Neurospora crassa NCU01745 – SPX domain-containing protein

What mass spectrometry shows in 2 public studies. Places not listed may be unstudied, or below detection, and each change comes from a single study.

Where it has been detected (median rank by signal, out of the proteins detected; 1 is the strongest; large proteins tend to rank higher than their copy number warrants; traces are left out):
conidia: no. 1700 of 3600 (1 study)
mycelium: no. 1800 of 3600 (1 study)
cultured cells: no. 2200 of 3600 (1 study)